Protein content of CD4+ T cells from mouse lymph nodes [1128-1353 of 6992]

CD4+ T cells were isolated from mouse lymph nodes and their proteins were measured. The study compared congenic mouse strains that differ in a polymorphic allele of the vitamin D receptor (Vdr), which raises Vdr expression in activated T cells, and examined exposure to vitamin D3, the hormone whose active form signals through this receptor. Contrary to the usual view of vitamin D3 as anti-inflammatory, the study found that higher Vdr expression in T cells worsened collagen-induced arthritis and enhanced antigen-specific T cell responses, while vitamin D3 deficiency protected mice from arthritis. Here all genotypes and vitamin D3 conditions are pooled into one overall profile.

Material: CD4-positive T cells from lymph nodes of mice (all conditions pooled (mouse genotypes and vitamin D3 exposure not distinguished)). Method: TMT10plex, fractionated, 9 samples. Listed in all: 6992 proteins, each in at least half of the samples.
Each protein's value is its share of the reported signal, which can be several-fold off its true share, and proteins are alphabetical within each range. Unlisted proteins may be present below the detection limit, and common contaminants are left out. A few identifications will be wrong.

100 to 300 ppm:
Acadm Medium-chain specific acyl-CoA dehydrogenase, mitochondrial
Actl6a Actin-like protein 6A
Adar Double-stranded RNA-specific adenosine deaminase
Akap13
Ampd2 AMP deaminase 2
Anp32e Acidic leucine-rich nuclear phosphoprotein 32 family member E
Ap3d1 AP-3 complex subunit delta-1
Arfgef1 Brefeldin A-inhibited guanine nucleotide-exchange protein 1
Arhgap30 Rho GTPase-activating protein 30
Arpc4 Actin-related protein 2/3 complex subunit 4
Ash2l Set1/Ash2 histone methyltransferase complex subunit ASH2
Asl Argininosuccinate lyase
Atad2 ATPase family AAA domain-containing protein 2
Atp13a1 Endoplasmic reticulum transmembrane helix translocase
Bdh1 D-beta-hydroxybutyrate dehydrogenase, mitochondrial
Btaf1 B-TFIID TATA-box binding protein associated factor 1
Calu Calumenin
Capg Macrophage-capping protein
Capza1 F-actin-capping protein subunit alpha-1
Cblb E3 ubiquitin-protein ligase CBL-B
Cbx1 Chromobox protein homolog 1
Cbx3 Chromobox protein homolog 3
Cc2d1b Coiled-coil and C2 domain-containing protein 1B
Ccdc25 Coiled-coil domain-containing protein 25
Ccdc88b Coiled-coil domain-containing protein 88B
Cd2 T-cell surface antigen CD2
Cd4 T-cell surface glycoprotein CD4
Cdc73 Parafibromin
Cdk12 Cyclin-dependent kinase 12
Celf1 CUGBP Elav-like family member 1
Chd2 Chromodomain-helicase-DNA-binding protein 2
Cit Citron Rho-interacting kinase
Ckb Creatine kinase B-type
Clic4 Chloride intracellular channel protein 4
Cluh Clustered mitochondria protein homolog
Clybl Citramalyl-CoA lyase, mitochondrial
Cmtr1 Cap-specific mRNA (nucleoside-2'-O-)-methyltransferase 1
Cnot10 CCR4-NOT transcription complex subunit 10
Cops2 COP9 signalosome complex subunit 2
Cox6c Cytochrome c oxidase subunit 6C
Cpne3 Copine-3
Cpsf3 Cleavage and polyadenylation specificity factor subunit 3
Cstf3 Cleavage stimulation factor subunit 3
Ctnnbl1 Beta-catenin-like protein 1
Ctps1 CTP synthase 1
Ctr9 RNA polymerase-associated protein CTR9 homolog
Ctsd Cathepsin D
Cwc22 Pre-mRNA-splicing factor CWC22 homolog
Dcps m7GpppX diphosphatase
Ddx24 ATP-dependent RNA helicase DDX24
Ddx41 Probable ATP-dependent RNA helicase DDX41
Ddx52 Probable ATP-dependent RNA helicase DDX52
Dhx36 ATP-dependent DNA/RNA helicase DHX36
Dhx8 ATP-dependent RNA helicase DHX8
Dnajb1 DnaJ homolog subfamily B member 1
Dtx3l E3 ubiquitin-protein ligase DTX3L
Eef1e1 Eukaryotic translation elongation factor 1 epsilon-1
Eefsec Selenocysteine-specific elongation factor
Ehd1 EH domain-containing protein 1
Eif1a Eukaryotic translation initiation factor 1A
Eif3f Eukaryotic translation initiation factor 3 subunit F
Eif3j1/Eif3j2 Eukaryotic translation initiation factor 3 subunit J-A
Eif3m Eukaryotic translation initiation factor 3 subunit M
Eif4h Eukaryotic translation initiation factor 4H
Eloa Elongin-A
Eno3 Beta-enolase
Ephx1 Epoxide hydrolase 1
Erp29 Endoplasmic reticulum resident protein 29
Erp44 Endoplasmic reticulum resident protein 44
Esd S-formylglutathione hydrolase
Etfb Electron transfer flavoprotein subunit beta
Etfdh Electron transfer flavoprotein-ubiquinone oxidoreductase, mitochondrial
Ewsr1 RNA-binding protein EWS
Ezh2 Histone-lysine N-methyltransferase EZH2
Fam162a Protein FAM162A
Fkbp8 Peptidyl-prolyl cis-trans isomerase FKBP8
Fryl FRY like transcription coactivator
Gak Cyclin-G-associated kinase
Gatad2b Transcriptional repressor p66-beta
Gbp3 Guanylate-binding protein 3
Gls Glutaminase kidney isoform, mitochondrial
Gnpda1 Glucosamine-6-phosphate deaminase 1
Golgb1 Golgin B1
Gpd1l Glycerol-3-phosphate dehydrogenase 1-like protein
Gphn Gephyrin
Gpx1 Glutathione peroxidase 1
Grk2 Beta-adrenergic receptor kinase 1
Gtf3c1 General transcription factor 3C polypeptide 1
Gtpbp1 GTP-binding protein 1
Hdac2 Histone deacetylase 2
Heatr3 HEAT repeat-containing protein 3
Hectd1 E3 ubiquitin-protein ligase HECTD1
Hells Lymphocyte-specific helicase
Herc4 Probable E3 ubiquitin-protein ligase HERC4
Hmmr Hyaluronan mediated motility receptor
Hmox2 Heme oxygenase 2
Hpf1 Histone PARylation factor 1
Hprt1 Hypoxanthine-guanine phosphoribosyltransferase
Htt Huntingtin
Idi1 Isopentenyl-diphosphate Delta-isomerase 1
Ighm Immunoglobulin heavy constant mu
Itgb3 Integrin beta-3
Junb Transcription factor JunB
Kdm3b Lysine-specific demethylase 3B
Klc1 Kinesin light chain 1
Kmt2a Histone-lysine N-methyltransferase 2A
Kntc1 Kinetochore-associated protein 1
Krr1 KRR1 small subunit processome component homolog
Larp4b La-related protein 4B
Lgals3 Galectin-3
Lig3 DNA ligase 3
Lmna Prelamin-A/C
Lnpep Leucyl-cystinyl aminopeptidase
Ltn1 E3 ubiquitin-protein ligase listerin
Mad1l1 Mitotic spindle assembly checkpoint protein MAD1
Mark2 Serine/threonine-protein kinase MARK2
Metap1 Methionine aminopeptidase 1
Mical1 [F-actin]-monooxygenase MICAL1
Mndal Myeloid cell nuclear differentiation antigen-like protein
Mre11 Double-strand break repair protein MRE11
Mri1 Methylthioribose-1-phosphate isomerase
Mtap S-methyl-5'-thioadenosine phosphorylase
Mthfd2 Bifunctional methylenetetrahydrofolate dehydrogenase/cyclohydrolase, mitochondrial
Mvp Major vault protein
Myef2 Myelin expression factor 2
Myo5a Unconventional myosin-Va
Naca Nascent polypeptide-associated complex subunit alpha, muscle-specific form
Nap1l4 Nucleosome assembly protein 1-like 4
Napa Alpha-soluble NSF attachment protein
Ncor1 Nuclear receptor corepressor 1
Nemf Ribosome quality control complex subunit NEMF
Nkrf NF-kappa-B-repressing factor
Nup85 Nuclear pore complex protein Nup85
Osbpl8 Oxysterol-binding protein-related protein 8
Paf1 RNA polymerase II-associated factor 1 homolog
Pak1ip1 p21-activated protein kinase-interacting protein 1
Parn Poly(A)-specific ribonuclease PARN
Parp9 Protein mono-ADP-ribosyltransferase PARP9
Pcf11 Pre-mRNA cleavage complex 2 protein Pcf11
Pcm1 Pericentriolar material 1 protein
Pcnp PEST proteolytic signal-containing nuclear protein
Pdcd4 Programmed cell death protein 4
Pdlim1 PDZ and LIM domain protein 1
Pebp1 Phosphatidylethanolamine-binding protein 1
Pfdn2 Prefoldin subunit 2
Pi4ka Phosphatidylinositol 4-kinase alpha
Plcg1 1-phosphatidylinositol 4,5-bisphosphate phosphodiesterase gamma-1
Pmm2 Phosphomannomutase 2
Pmpca Mitochondrial-processing peptidase subunit alpha
Pnp Purine nucleoside phosphorylase
Ppig Peptidyl-prolyl cis-trans isomerase G
Ppil1 Peptidyl-prolyl cis-trans isomerase-like 1
Ppil4 Peptidyl-prolyl cis-trans isomerase-like 4
Ppp1r10 Serine/threonine-protein phosphatase 1 regulatory subunit 10
Ppp1r18 Phostensin
Ppp1r7 Protein phosphatase 1 regulatory subunit 7
Ppp4r3a Serine/threonine-protein phosphatase 4 regulatory subunit 3A
Ppwd1 Peptidylprolyl isomerase domain and WD repeat-containing protein 1
Prdx3 Thioredoxin-dependent peroxide reductase, mitochondrial
Prim1 DNA primase small subunit
Prkcsh Glucosidase 2 subunit beta
Psmb1 Proteasome subunit beta type-1
Psmb9 Proteasome subunit beta type-9
Psmd14 26S proteasome non-ATPase regulatory subunit 14
Psmd4 26S proteasome non-ATPase regulatory subunit 4
Psmd8 26S proteasome non-ATPase regulatory subunit 8
Ptcd3 Small ribosomal subunit protein mS39
Ptpn2 Tyrosine-protein phosphatase non-receptor type 2
QNG1 Queuosine 5'-phosphate N-glycosylase/hydrolase
Rae1 mRNA export factor
Ranbp3 Ran-binding protein 3
Rap1gds1 Rap1 GTPase-GDP dissociation stimulator 1
Raver1 Ribonucleoprotein PTB-binding 1
Rbm12 RNA-binding protein 12
Rbm22 Pre-mRNA-splicing factor RBM22
Rhog Rho-related GTP-binding protein RhoG
Ripk3 Receptor-interacting serine/threonine-protein kinase 3
Rpl31 Large ribosomal subunit protein eL31
Rpl36 Large ribosomal subunit protein eL36
Safb2 Scaffold attachment factor B2
Scfd1 Sec1 family domain-containing protein 1
Serpinb9 Leukocyte elastase inhibitor
Sf3a2 Splicing factor 3A subunit 2
Skic8 Superkiller complex protein 8
Slc25a13 Electrogenic aspartate/glutamate antiporter SLC25A13, mitochondrial
Smarcd2 SWI/SNF-related matrix-associated actin-dependent regulator of chromatin subfamily D member 2
Smu1 WD40 repeat-containing protein SMU1
Srsf6 Serine/arginine-rich splicing factor 6
Srsf9 Serine/arginine-rich splicing factor 9
Suclg1 Succinate--CoA ligase [ADP/GDP-forming] subunit alpha, mitochondrial
Sun2 SUN domain-containing protein 2
Surf6 Surfeit locus protein 6
Tbl1x F-box-like/WD repeat-containing protein TBL1X
Tfip11 Tuftelin-interacting protein 11
Tgm2 Protein-glutamine gamma-glutamyltransferase 2
Tgtp1 T-cell-specific guanine nucleotide triphosphate-binding protein 1
Thbs1 Thrombospondin-1
Themis Protein THEMIS
Thumpd3 tRNA (guanine(6)-N(2))-methyltransferase THUMP3
Tial1 Nucleolysin TIAR
Tmem214 Transmembrane protein 214
Tmx3 Protein disulfide-isomerase TMX3
Tpd52l2 Tumor protein D54
Tpm4 Tropomyosin alpha-4 chain
Trmt10c tRNA methyltransferase 10 homolog C
Trmt1l tRNA (guanine(27)-N(2))-dimethyltransferase
Trnt1 CCA tRNA nucleotidyltransferase 1, mitochondrial
Tsr1 Pre-rRNA-processing protein TSR1 homolog
Twf2 Twinfilin-2
Txnrd1 Thioredoxin reductase 1, cytoplasmic
Ubap2 Ubiquitin-associated protein 2
Ube3a Ubiquitin-protein ligase E3A
Ubr2 E3 ubiquitin-protein ligase UBR2
Uchl3/Uchl4 Ubiquitin carboxyl-terminal hydrolase isozyme L3
Ugp2 UTP--glucose-1-phosphate uridylyltransferase
Usp4 Ubiquitin carboxyl-terminal hydrolase 4
Utp25 U3 small nucleolar RNA-associated protein 25 homolog
Utp4 U3 small nucleolar RNA-associated protein 4 homolog
Virma Protein virilizer homolog
Wdr33 pre-mRNA 3' end processing protein WDR33
Wdr36 WD repeat domain 36
Wdr82 WD repeat-containing protein 82
Xpot Exportin-T
Ywhaq 14-3-3 protein theta
Zc3h13 Zinc finger CCCH domain-containing protein 13
Zranb2 Zinc finger Ran-binding domain-containing protein 2